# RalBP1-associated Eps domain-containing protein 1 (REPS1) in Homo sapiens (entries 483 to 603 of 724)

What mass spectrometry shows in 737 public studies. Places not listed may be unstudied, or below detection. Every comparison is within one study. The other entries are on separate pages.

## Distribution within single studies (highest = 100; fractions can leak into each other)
* SW1990 cells 100, MIA PaCa-2 cells 60, Panc 10.05 cells 48, PANC-1 cells 46, down to AsPC-1 cells 27
* SNU-182 cells 100, HLF cells 83, SNU-387 cells 81, HLE cells 65, down to PH5CM-LTb1 cells 24

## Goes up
* primary human brain astrocytes cultured from healthy cortical tissue; SARS-CoV-2 infection vs mock: 1.4-fold (n=3)
* cultured human cells; FBL knockdown vs scrambled control, 96 h: 1.3-fold (n=3)
* extracellular vesicles from human HEK-293T cells; TSPAN3 overexpression vs CD63 overexpression: 1.8-fold (n=3)
* human HMC3 microglial cells; narciclasine (24 h) vs DMSO: 1.5-fold (n=3)
* human HT-1080 cells; PSTK knockout vs wild type: 1.6-fold (n=5)
* H9 human embryonic stem cells differentiating into induced neurons by NGN2 induction; day 6 vs day 0 of neuronal differentiation: 1.3-fold (n=2)
* human induced pluripotent stem cells 201B7 vs human dermal fibroblasts HDF1388 in culture; iPSC 201B7 vs parental dermal fibroblasts: 1.7-fold (n=3)
* human MCF7 breast cancer cells; long-term estrogen-deprived (LTED) vs parental, both serum-starved and unstimulated: 1.6-fold (n=3)
* human PC-3 prostate cancer cells; long-term zinc treatment vs untreated: 1.7-fold (n=3)
* human ReNcell neural stem cells differentiated into neurons; day 8 vs day 0 of neuronal induction, 2D culture: 1.4-fold (n=2)
* in vitro differentiated human SGBS adipocytes; 10 µM TBBPA vs DMSO (8 days): 1.5-fold (n=4)
* human THP-1 cells; Semliki Forest virus infection vs mock: 2.5-fold (n=4)

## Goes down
* human A375 melanoma cells; CR-1-31-B (10 nM, 36 h) vs DMSO: 1.8-fold (n=4)
* 10-week cortical organoids differentiated from human induced pluripotent stem cells vs human induced pluripotent stem cells (UCLiOO017-A-1 line); cortical organoids (IDMA medium) vs undifferentiated iPSCs: 1.8-fold (n=3)
* 10-week cortical organoids differentiated from human induced pluripotent stem cells vs human induced pluripotent stem cells (UCLiOO017-A-1 line); cortical organoids (BrainPhys medium) vs undifferentiated iPSCs: 3-fold (n=3)
* human HCT116 cells; indisulam (24 h) vs DMSO: 1.6-fold (n=6)
* human HCT116 colorectal cancer cells; CSC-enriched spheroids in serum-free 3D culture vs adherent parental cells in serum-containing medium: quantified only in parental adherent (n=3)
* human Ff-I01 iPSCs differentiated into hepatocyte-like cells in 2D culture; day 7 of differentiation vs day 0 iPSCs: 1.4-fold (n=3)
* human Ff-I01 iPSCs differentiated into hepatocyte-like cells in 2D culture; day 11 of differentiation vs day 0 iPSCs: 1.4-fold (n=3)
* human Ff-I01 iPSCs differentiated into hepatocyte-like cells in 2D culture; day 13 of differentiation vs day 0 iPSCs: 1.6-fold (n=3)
* human Ff-I01 iPSCs differentiated into hepatocyte-like cells in 2D culture; day 17 of differentiation vs day 0 iPSCs: 1.8-fold (n=2)
* human Ff-I01 iPSCs differentiated into hepatocyte-like cells in 2D culture; day 21 of differentiation vs day 0 iPSCs: 1.6-fold (n=3)
* lysosomes isolated by Lyso-IP from human K562 CRISPRi cells (total lysosomal extract); ATP6V1E1 knockdown vs non-targeting control: 1.3-fold (n=3)
* human MHH-ES-1 Ewing sarcoma cells with doxycycline-inducible EWSR1-FLI1 shRNA; doxycycline-induced EWSR1-FLI1 knockdown vs untreated: 1.6-fold (n=3)
* human PC3 prostate cancer cells vs human RWPE-1 benign prostate epithelial cells; PC3 prostate cancer cells vs benign RWPE-1 cells, both in MEM: 1.7-fold (n=3)
* patient-derived SU-DIPGXIII diffuse midline glioma cells; FB23-2 (8 µM, 24 h) vs DMSO: 1.7-fold (n=3)
* human SW620 colorectal cancer cells; oxaliplatin vs untreated, both with OGT knockdown: quantified only in siOGT (n=3)
* PMA-differentiated human THP-1 macrophages vs human THP-1 cells; PMA-differentiated M0 macrophages vs undifferentiated THP-1 monocytes: 1.5-fold (n=3)
* chromatin fraction of human U2OS ARH3 knockout cells; olaparib vs DMSO, both ARH3 knockout with 90 min H2O2: 2.1-fold (n=4)
* chromatin fraction of human U2OS cells; H2O2 (5 min) vs untreated: 1.8-fold (n=4)
* chromatin fraction of human U2OS cells; H2O2 (20 min) vs untreated: 2.8-fold (n=4)
* chromatin fraction of human U2OS cells; H2O2 (60 min) vs untreated: 2.2-fold (n=4)

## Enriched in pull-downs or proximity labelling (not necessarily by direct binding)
* anti-HA pull-downs from human A549 cells expressing HA-tagged viral proteins; HA-SARS-CoV ORF9b pull-down vs control pull-down: 11-fold (n=4)
* BioID streptavidin pull-downs of BirA*-GR from human Flp-In T-REx 293 cells vs streptavidin pull-downs of BirA* control from human Flp-In T-REx 293 cells; BirA*-GR pull-down vs BirA* alone, both vehicle-treated: 4.6-fold (n=2)
* streptavidin pull-downs of biotinylated proteins from human Flp-In T-REx 293 cells expressing FLAG-TurboID constructs; FLAG-TurboID-UPF1 vs FLAG-TurboID alone, in wild-type cells: quantified only in UPF1 WT (n=3)
* streptavidin pull-downs of biotinylated proteins from human Flp-In T-REx 293 cells expressing FLAG-TurboID constructs; FLAG-TurboID-UPF1 vs FLAG-TurboID alone, in SMG7 knockout cells with SMG5 knockdown: quantified only in UPF1 KO+SMG5 KD (n=3)
* anti-FLAG pull-downs from human HEK293 cells; FLAG-ACAD11 pull-down vs empty vector control pull-down: 2.9-fold (n=5)
* streptavidin pull-downs of biotinylated proteins from human HEK293 cells expressing BioID2 fusions; nsp1-BioID2 pull-down vs BioID2-HA control pull-down: quantified only in nsp1-BioID2 (n=2)
* anti-HA pull-downs from human HEK293 cells; P44L HA-N-MYC pull-down vs control pull-down: quantified only in P44L N-MYC (n=2)
* streptavidin pull-downs of biotinylated proteins from human HEK293 Flp-In T-REx cells expressing FLAG-TurboID constructs; RNPS1 C-terminal deletion-TurboID vs NLS-TurboID control: quantified only in RNPS1 DelC (n=4)
* streptavidin pull-downs of biotinylated proteins from human HEK293 cells; TurboID-CFTR WT pull-down vs non-transfected cells: quantified only in TurboID-CFTR WT (n=4)
* anti-FLAG pull-downs from human HEK293T cells; FLAG-SCRIB pull-down vs control pull-down: quantified only in SCRIB bait (n=9)
* streptavidin pull-downs from human HEK293T cells; miniTurbo-CSNK1G1 (30 min biotin) vs miniTurbo-V5 alone (60 min biotin): quantified only in CK1γ1 bait (n=3)
* streptavidin pull-downs from human HEK293T cells; miniTurbo-CSNK1G2 (30 min biotin) vs miniTurbo-V5 alone (60 min biotin): quantified only in CK1γ2 bait (n=3)
* streptavidin pull-downs from human HEK293T cells; miniTurbo-CSNK1G3 (30 min biotin) vs miniTurbo-V5 alone (60 min biotin): quantified only in CK1γ3 bait (n=3)
* streptavidin pull-downs of biotinylated proteins from human HEK293T cells; APEX2-HspB2 with equimolar HspB3 vs APEX2-NLS control: 2.7-fold (n=2)
* anti-AAK1 immunoprecipitates from human hTERT RPE1 cells; anti-AAK1 IP from wild-type vs AAK1 knockout cells: 17-fold (n=4)
* streptavidin pull-downs of biotinylated proteins from human Jurkat T cells; Kv1.3-TurboID fusion pull-down vs non-TurboID control pull-down: quantified only in Kv1.3-TurboID (n=3)
* RIME pull-downs from human LNCaP prostate cancer cells; ARNTL pull-down vs IgG, cells in FBS: 24-fold (n=4)
* RIME pull-downs from human LNCaP prostate cancer cells; ARNTL pull-down vs IgG, cells treated with enzalutamide for 48 h: quantified only in ARNTL enzalutamide (n=4)
* streptavidin pull-downs of biotinylated proteins from human MRC-5/hTERT lung fibroblasts expressing TurboID fusions; TYK2-TurboID vs TurboID-GFP-NES, no IFN-α2: 3.6-fold (n=3)
* streptavidin pull-downs of biotinylated proteins from human MRC-5/hTERT lung fibroblasts expressing TurboID fusions; TYK2-TurboID vs TurboID-GFP-NES, both with IFN-α2 for 120 min: 2.6-fold (n=3)
* immunoprecipitates from oocyte-like cells differentiated from human H9 embryonic stem cells with BMP4 and BOLL overexpression; anti-BOLL pull-down vs IgG control pull-down: 9.9-fold (n=2)
* streptavidin pull-downs from human SH-SY5Y cells stably expressing myc-APEX2-CCNF; APEX2-CCNF biotinylation with biotin-phenol vs without biotin-phenol: quantified only in with biotin-phenol (n=3)
* immunoprecipitates from human U2OS cells; MCL1 pull-down vs control IgG, in control siRNA cells: 2.2-fold (n=3)

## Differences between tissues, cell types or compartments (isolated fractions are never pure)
* Homo sapiens A549 cells; late vs early endosomes, infected without amphotericin B: 2.1-fold lower (n=3)
* cortical brain tissue of healthy adult humans; isolated cerebral vessels vs bulk cortical tissue: 2.4-fold lower (n=4)
* Homo sapiens; fibroblasts vs iPSCs: 1.5-fold lower (n=3)
* Homo sapiens foreskin fibroblasts; nuclear vs cytoplasmic fraction, mock-infected: 2.2-fold higher (n=3)
* Homo sapiens; HLE cells vs PH5CH hepatocytes: 2.5-fold higher (n=3)
* Homo sapiens iPSC-derived cortical neurons; neurites vs somata, wild-type ZNF804A: 1.7-fold higher (n=5)
* Homo sapiens; liver sinusoidal endothelial cells vs hepatocytes: 2.5-fold higher (n=3)
* human neural stem cells; nucleus vs whole cell input: 1.7-fold lower (n=4)
* human neural stem cells; nucleus vs cytosol: 2-fold lower (n=4)
* Homo sapiens; PC3 vs 22RV1 cells, both vehicle controls in full medium: 2.7-fold lower (n=2)
* Homo sapiens; RKO cells vs iPSCs: 1.4-fold lower (n=3)

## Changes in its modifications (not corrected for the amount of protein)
* S104 phosphorylation (Q96D71): washed blood platelets from healthy adult volunteers; CRP-XL (10 µg/ml, 5 min) vs resting: 1.3-fold lower (n=5)
* S118 phosphorylation (Q96D71): human HaCaT cells; 10% serum (10 min) vs untreated: 83-fold lower (n=4)
* S143 phosphorylation (Q96D71): human BL-2 Burkitt lymphoma cells; 30 min anti-IgM stimulation vs unstimulated, both with DMSO solvent: 2.3-fold higher (n=2)
* S143 phosphorylation (Q96D71): human cardiac myocytes (HCM) in culture; 10% serum (10 min) vs untreated: 3.8-fold higher (n=4)
* S143 phosphorylation (Q96D71): human HaCaT cells; 10% serum (10 min) vs untreated: 7.9-fold higher (n=4)
* S143 phosphorylation (Q96D71): left ventricle myocardium of adult humans; advanced heart failure vs non-failing control: 2.9-fold lower (n=8)
* S143 phosphorylation (Q96D71): human MCF7 breast cancer cells; EGF 5 nM (10 min) vs unstimulated in TAMR cells: 4.3-fold higher (n=3)
* S143 phosphorylation (Q96D71): human MM.1S multiple myeloma cells; z-VAD-FMK added to carfilzomib vs carfilzomib alone: 2-fold higher (n=3)
* S143 phosphorylation (Q96D71): human retinal pigment epithelial cells; okadaic acid vs untreated: 1.4-fold higher (n=3)
* S143 phosphorylation (Q96D71): human skin-derived mast cells cultured from skin; SCF (8 min) vs untreated: 5.4-fold higher (n=3)
* S143 phosphorylation (Q96D71): human skin-derived mast cells cultured from skin; SCF (30 min) vs untreated: 7.9-fold higher (n=3)
* S143 phosphorylation (Q96D71): human skin-derived mast cells cultured from foreskin tissue; SCF (8 min) vs untreated: 5.4-fold higher (n=3)
* S143 phosphorylation (Q96D71): human skin-derived mast cells cultured from foreskin tissue; SCF (30 min) vs untreated: 7.9-fold higher (n=3)
* S143 phosphorylation (Q96D71): human SW-480 colorectal adenocarcinoma cells; LB-100 (4 µM, 12 h) vs untreated: 4.2-fold higher (n=4)
* S143 phosphorylation (Q96D71): CMAS knockout THP-1 macrophages stimulated with LPS; lipid-tethered Siglec-9 glycopolypeptide vs vehicle, both with LPS for 5 min: 1.4-fold higher (n=3)
* S162 phosphorylation (Q96D71): human DLD-1 cells; 10% serum (10 min) vs untreated: 44-fold lower (n=4)
* S162 phosphorylation (Q96D71): human retinal pigment epithelial cells; okadaic acid vs untreated: 1.6-fold lower (n=3)
* S162 phosphorylation (Q96D71): human SW-480 colorectal adenocarcinoma cells; LB-100 (4 µM, 12 h) vs untreated: 1.6-fold lower (n=4)
* S162 and/or S166 phosphorylation (Q96D71): human RPE-1 retinal pigment epithelial cells; DYRK1A(WT)-SFB overexpression vs parental: 1.4-fold higher (n=4)
* S162 and/or S166 phosphorylation (Q96D71): human RPE-1 retinal pigment epithelial cells; kinase-dead DYRK1A(K188R)-SFB vs wild-type DYRK1A-SFB overexpression: 1.5-fold lower (n=4)
* S166 and/or S170 phosphorylation (Q96D71): human retinal pigment epithelial cells; okadaic acid vs untreated: 1.5-fold lower (n=3)
* S170 phosphorylation (Q96D71): human 5637 bladder cancer cells; hypoxia and glucose deprivation vs normoxia and glucose-replete: 2.8-fold higher (n=3)
* S170 phosphorylation (Q96D71): washed blood platelets from healthy adult volunteers; CRP-XL (10 µg/ml, 5 min) vs resting: 2-fold lower (n=5)
* S170 phosphorylation (Q96D71): human Jurkat T cells; activation for 15 min vs unstimulated: 3.6-fold lower (n=3)
* S170 phosphorylation (Q96D71): human Jurkat T cells; activation for 6 h vs unstimulated: 3-fold lower (n=3)
* S170 phosphorylation (Q96D71): human Jurkat T cells; activation for 18 h vs unstimulated: 2.2-fold lower (n=3)
* S170 phosphorylation (Q96D71): human RPE-1 retinal pigment epithelial cells; kinase-dead DYRK1A(K188R)-SFB vs wild-type DYRK1A-SFB overexpression: 1.3-fold lower (n=4)
* S170 phosphorylation (Q96D71): human T24 bladder cancer cells; hypoxia and glucose deprivation vs normoxia and glucose-replete: 3.2-fold higher (n=3)
* S174 phosphorylation (Q96D71): human 5637 bladder cancer cells; hypoxia and glucose deprivation vs normoxia and glucose-replete: 3.5-fold higher (n=3)
* S174 phosphorylation (Q96D71): washed blood platelets from healthy adult volunteers; CRP-XL (10 µg/ml, 5 min) vs resting: 1.8-fold lower (n=5)
* S261 phosphorylation (Q96D71): human RPE1 epithelial cells; DYRK1B-SFB overexpression (doxycycline, 36 h) vs DYRK1B control line: 5.8-fold higher (n=2)
* S272 phosphorylation (Q96D71): human 5637 bladder cancer cells; hypoxia and glucose deprivation vs normoxia and glucose-replete: 1.6-fold lower (n=3)
* S272 phosphorylation (Q96D71): human ACHN kidney cancer cells with scrambled shRNA; 24 h after ionizing irradiation vs not irradiated, scrambled shRNA: 5.2-fold lower (n=4)
* S272 phosphorylation (Q96D71): human BL-2 Burkitt lymphoma cells; 30 min anti-IgM stimulation vs unstimulated, both with DMSO solvent: 1.7-fold higher (n=2)
* S272 phosphorylation (Q96D71): human DLD-1 cells; 10% serum (10 min) vs untreated: 1.9-fold higher (n=4)
* S272 phosphorylation (Q96D71): human NCI-H358 lung cancer cells; MRTX1257 (24 h) vs DMSO: 1.3-fold lower (n=4)
* S272 phosphorylation (Q96D71): human HaCaT cells; 10% serum (10 min) vs untreated: 1.6-fold higher (n=4)
* S272 phosphorylation (Q96D71): human hepatocellular carcinoma cells, phosphopeptide-enriched; glucagon vs vehicle: 3.8-fold higher (n=4)
* S272 phosphorylation (Q96D71): human Jurkat T cells; activation for 6 h vs unstimulated: 1.6-fold higher (n=3)
* S272 phosphorylation (Q96D71): human Jurkat T cells; activation for 18 h vs unstimulated: 1.9-fold higher (n=3)
* S272 phosphorylation (Q96D71): human MIA PaCa-2 cells; 10% serum (10 min) vs untreated: 1.7-fold higher (n=4)
* S272 phosphorylation (Q96D71): human OE19 oesophageal adenocarcinoma cells; lapatinib (24 h) vs DMSO: 1.6-fold higher (n=3)
* S272 phosphorylation (Q96D71): human retinal pigment epithelial cells; USP7 inhibitor (2 h) vs untreated: 2.4-fold higher (n=3)
* S272 phosphorylation (Q96D71): human retinal pigment epithelial cells; USP7 inhibitor (4 h) vs untreated: 2.4-fold higher (n=2)
* S272 phosphorylation (Q96D71): human retinal pigment epithelial cells; okadaic acid vs untreated: 1.4-fold higher (n=3)
* S272 phosphorylation (Q96D71): human skin-derived mast cells cultured from skin; SCF (8 min) vs untreated: 2.8-fold higher (n=3)
* S272 phosphorylation (Q96D71): human skin-derived mast cells cultured from skin; SCF (30 min) vs untreated: 3.7-fold higher (n=3)
* S272 phosphorylation (Q96D71): human skin-derived mast cells cultured from foreskin tissue; SCF (8 min) vs untreated: 2.8-fold higher (n=3)
* S272 phosphorylation (Q96D71): human skin-derived mast cells cultured from foreskin tissue; SCF (30 min) vs untreated: 3.7-fold higher (n=3)
* S272 phosphorylation (Q96D71): human pluripotent stem cells differentiating into cerebral organoids; 4 days vs 0 min of differentiation: 1.6-fold higher (n=4)
* S272 phosphorylation (Q96D71): human pluripotent stem cells differentiating into cerebral organoids; 8 days vs 0 min of differentiation: 1.5-fold higher (n=4)
* S272 phosphorylation (Q96D71): CMAS knockout THP-1 macrophages stimulated with LPS; lipid-tethered Siglec-9 glycopolypeptide vs vehicle, both with LPS for 5 min: 1.3-fold lower (n=3)
* S272 phosphorylation (Q96D71): human U2OS osteosarcoma cells; ionizing irradiation vs untreated, RNA-Bee lysis: 2.5-fold higher (n=3)